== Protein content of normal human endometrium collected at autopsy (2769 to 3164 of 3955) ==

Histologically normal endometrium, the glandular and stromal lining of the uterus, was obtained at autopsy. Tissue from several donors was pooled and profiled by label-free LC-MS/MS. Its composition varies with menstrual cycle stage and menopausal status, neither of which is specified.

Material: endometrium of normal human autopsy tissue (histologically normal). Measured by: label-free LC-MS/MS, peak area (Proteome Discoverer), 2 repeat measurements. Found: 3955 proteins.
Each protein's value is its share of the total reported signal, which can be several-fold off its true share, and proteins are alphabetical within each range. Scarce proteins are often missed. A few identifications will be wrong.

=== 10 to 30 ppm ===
gene	accession
AAK1	Q2M2I8
AAMDC	Q9H7C9
ABI1	Q8IZP0
ABLIM1	O14639
ACACA	Q13085
ACADS	P16219
ACTR3B	Q9P1U1
ADAM17	P78536
ADD3	Q9UEY8
ADGRE5	P48960
ADPGK	Q9BRR6
AGPAT1	Q99943
AHNAK2	Q8IVF2
AIF1	P55008
AKAP12	Q02952
AKAP8L	Q9ULX6
AKAP9	Q99996
ALPG	P10696
ALPI	P09923
ALPP	P05187
AMDHD2	Q9Y303
ANKRD28	O15084
ANO10	Q9NW15
AP1M2	Q9Y6Q5
AP3D1	O14617
AP3M1	Q9Y2T2
APOE	P02649
APP	P05067
ARPC5L	Q9BPX5
ATAD3A	Q9NVI7
ATPAF2	Q8N5M1
ATXN2L	Q8WWM7
BABAM1	Q9NWV8
BIRC6	Q9NR09
BYSL	Q13895
C1R	P00736
CA8	P35219
CBFB	Q13951
CCDC12	Q8WUD4
CCDC22	O60826
CCDC91	Q7Z6B0
CD55	P08174
CDC16	Q13042
CDH6	P55285
CDK11B	P21127
CDK5	Q00535
CEBPZ	Q03701
CEP290	O15078
CGREF1	Q99674
CHCHD4	Q8N4Q1
CISD2	Q8N5K1
CLEC3B	P05452
CLPB	Q9H078
CLPX	O76031
CMC4	P56277
CNPY4	Q8N129
COL4A2	P08572
COQ6	Q9Y2Z9
CRNKL1	Q9BZJ0
CSTF3	Q12996
CUL2	Q13617
CUL7	Q14999
CUL9	Q8IWT3
CYB5B	O43169
CYBB	P04839
DDHD2	O94830
DDX19A	Q9NUU7
DIS3L2	Q8IYB7
DNAAF5	Q86Y56
DNAJC11	Q9NVH1
DNMT1	P26358
DOCK7	Q96N67
ECHDC1	Q9NTX5
EHHADH	Q08426
EIF1AX	P47813
EIF1AY	O14602
EIF2B1	Q14232
ELAC2	Q9BQ52
EMD	P50402
EMG1	Q92979
EML1	O00423
ENPP4	Q9Y6X5
ENY2	Q9NPA8
EOGT	Q5NDL2
EPS8L1	Q8TE68
ERC1	Q8IUD2
EXOC2	Q96KP1
F12	P00748
F8	P00451
FANCI	Q9NVI1
FARS2	O95363
FBXL18	Q96ME1
FBXO22	Q8NEZ5
FDX2	Q6P4F2
FKBP15	Q5T1M5
FLYWCH2	Q96CP2
FNTB	P49356
FTO	Q9C0B1
GAPVD1	Q14C86
GCC2	Q8IWJ2
GCLM	P48507
GGACT	Q9BVM4
GIMAP4	Q9NUV9
GIPC1	O14908
GIT2	Q14161
GLYATL2	Q8WU03
GMPPA	Q96IJ6
GOLGA3	Q08378
GOLIM4	O00461
GOLPH3L	Q9H4A5
GPC1	P35052
GPC4	O75487
GRK2	P25098
GSK3A	P49840
GSTZ1	O43708
GTF2F2	P13984
GYS2	P54840
HDDC2	Q7Z4H3
HEXA	P06865
HIGD2A	Q9BW72
HIP1	O00291
HS1BP3	Q53T59
HSBP1	O75506
IFI16	Q16666
INF2	Q27J81
IPO9	Q96P70
IRF6	O14896
ISCA2	Q86U28
ISY1	Q9ULR0
ITGA6	P23229
ITGB2	P05107
JAGN1	Q8N5M9
JCHAIN	P01591
KLC4	Q9NSK0
KPNA1	P52294
LAD1	O00515
LAMA5	O15230
LANCL2	Q9NS86
LARP4B	Q92615
LEMD3	Q9Y2U8
LIG3	P49916
LRRC8E	Q6NSJ5
LSM14B	Q9BX40
MAN2A1	Q16706
MED4	Q9NPJ6
MFN2	O95140
MGAT1	P26572
MMP8	P22894
MORC3	Q14149
MRPL40	Q9NQ50
MRPL50	Q8N5N7
MRPS22	P82650
MRPS28	Q9Y2Q9
MT1F	P04733
MTM1	Q13496
NBAS	A2RRP1
NDUFA13	Q9P0J0
NDUFA2	O43678
NDUFAB1	O14561
NDUFAF7	Q7L592
NDUFB9	Q9Y6M9
NEDD4	P46934
NEK9	Q8TD19
NELFCD	Q8IXH7
NELFE	P18615
NFIB	O00712
NHEJ1	Q9H9Q4
NMNAT1	Q9HAN9
NMT2	O60551
NOP9	Q86U38
NRDC	O43847
NRF1	Q16656
NTMT1	Q9BV86
NUBPL	Q8TB37
NUP188	Q5SRE5
NUP205	Q92621
NUP54	Q7Z3B4
NUP98	P52948
OPTN	Q96CV9
OSBPL8	Q9BZF1
OSBPL9	Q96SU4
PACS1	Q6VY07
PAF1	Q8N7H5
PARS2	Q7L3T8
PAX8	Q06710
PCM1	Q15154
PDCD11	Q14690
PDK1	Q15118
PDRG1	Q9NUG6
PDXDC1	Q6P996
PECAM1	P16284
PES1	O00541
PEX14	O75381
PGP	A6NDG6
PIN4	Q9Y237
PKN2	Q16513
PLA2G4A	P47712
PLCB3	Q01970
PLCG1	P19174
PLCG2	P16885
PLXNB2	O15031
PMVK	Q15126
POGZ	Q7Z3K3
POLB	P06746
POLD3	Q15054
POLR2I	P36954
PPAT	Q06203
PPIE	Q9UNP9
PPIG	Q13427
PPM1B	O75688
PPP1R21	Q6ZMI0
PPP2R5C	Q13362
PPP2R5D	Q14738
PPP4R2	Q9NY27
PPP6R3	Q5H9R7
PRKAA1	Q13131
PRORP	O15091
PRPF3	O43395
PRPSAP1	Q14558
PRUNE1	Q86TP1
PSME4	Q14997
PSPH	P78330
PTDSS1	P48651
PTK2	Q05397
PTP4A1	Q93096
PTP4A2	Q12974
PTPRC	P08575
PXN	P49023
QPRT	Q15274
RABGAP1	Q9Y3P9
RANBP3	Q9H6Z4
RBP4	P02753
RDH10	Q8IZV5
REPS1	Q96D71
REPS2	Q8NFH8
RIC8A	Q9NPQ8
RNASE3	P12724
RP2	O75695
RPS6KB2	Q9UBS0
RRAGC	Q9HB90
RRP1B	Q14684
S100A14	Q9HCY8
SBDS	Q9Y3A5
SCAF4	O95104
SCAF8	Q9UPN6
SCAMP2	O15127
SCAMP3	O14828
SCYL1	Q96KG9
SDSL	Q96GA7
SEC14L2	O76054
SEC16A	O15027
SEH1L	Q96EE3
SERPINB8	P50452
SERPINC1	P01008
SIN3A	Q96ST3
SIRT3	Q9NTG7
SLC25A20	O43772
SLC4A1AP	Q9BWU0
SMAD3	P84022
SNAP23	O00161
SPCS2	Q15005
SPTLC2	O15270
SSH3	Q8TE77
ST3GAL4	Q11206
STAG2	Q8N3U4
STAT5A	P42229
STING1	Q86WV6
STK3	Q13188
STK4	Q13043
STT3A	P46977
STX4	Q12846
SZRD1	Q7Z422
TBC1D13	Q9NVG8
TBK1	Q9UHD2
TCEAL4	Q96EI5
TFRC	P02786
THBS4	P35443
THOC1	Q96FV9
THOC6	Q86W42
TIA1	P31483
TIAL1	Q01085
TJP2	Q9UDY2
TLE2	Q04725
TLE3	Q04726
TLE4	Q04727
TM9SF1	O15321
TMEM245	Q9H330
TNPO3	Q9Y5L0
TPBG	Q13641
TRAPPC4	Q9Y296
TRIM33	Q9UPN9
TRIM47	Q96LD4
TRIP11	Q15643
TRIP12	Q14669
TUBGCP2	Q9BSJ2
TWNK	Q96RR1
UAP1	Q16222
UBE2E1	P51965
UBE2Z	Q9H832
UBE4B	O95155
UBXN6	Q9BZV1
UPF2	Q9HAU5
UQCC2	Q9BRT2
USP15	Q9Y4E8
USP24	Q9UPU5
UTP14A	Q9BVJ6
UTP14C	Q5TAP6
UXT	Q9UBK9
VIRMA	Q69YN4
VPS11	Q9H270
VPS18	Q9P253
VPS36	Q86VN1
VPS45	Q9NRW7
WDFY1	Q8IWB7
WDR11	Q9BZH6
WDR33	Q9C0J8
WDR4	P57081
YKT6	O15498
ZC3H15	Q8WU90
ZMPSTE24	O75844

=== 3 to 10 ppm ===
symbol	accession
AFM	P43652
AKT2	P31751
BPI	P17213
CCDC90B	Q9GZT6
CDC23	Q9UJX2
CDK9	P50750
CDKN1B	P46527
CHCHD1	Q96BP2
CPSF7	Q8N684
CSNK1A1	P48729
CTSS	P25774
DDX47	Q9H0S4
DHX16	O60231
DPH2	Q9BQC3
DSC2	Q02487
DTD1	Q8TEA8
EFEMP2	O95967
EFL1	Q7Z2Z2
EMC2	Q15006
ENDOD1	O94919
ENTPD1	P49961
GOSR2	O14653
GPC6	Q9Y625
GRK3	P35626
HCLS1	P14317
HOPX	Q9BPY8
IGHV1-18	A0A0C4DH31
IGHV1-2	P23083
ILKAP	Q9H0C8
INTS3	Q68E01
KCTD16	Q68DU8
LTBP2	Q14767
MAST1	Q9Y2H9
MAST2	Q6P0Q8
MAST3	O60307
MAST4	O15021
MCM5	P33992
MEIS3P2	A8K0S8
MFAP4	P55083
MMGT1	Q8N4V1
MRPL47	Q9HD33
MTOR	P42345
MTREX	P42285
NDUFAF5	Q5TEU4
NDUFB4	O95168
NFKB2	Q00653
NFS1	Q9Y697
NT5DC2	Q9H857
PALMD	Q9NP74
PCNP	Q8WW12
PHYH	O14832
PHYHIP	Q92561
PPP1R2	P41236
PPP2R2C	Q9Y2T4
PUS7	Q96PZ0
RAB3GAP2	Q9H2M9
RIGI	O95786
RTN3	O95197
RUNX2	Q13950
SLC6A5	Q9Y345
STAT6	P42226
TBXAS1	P24557
TLK1	Q9UKI8
TLK2	Q86UE8
TOM1L2	Q6ZVM7
TPRKB	Q9Y3C4
TTC1	Q99614
UBAP2	Q5T6F2
UFC1	Q9Y3C8
VWA3B	Q502W6
WASHC2A	Q641Q2
WASHC2C	Q9Y4E1
WDR12	Q9GZL7
ZFR	Q96KR1
ZGRF1	Q86YA3
ZPR1	O75312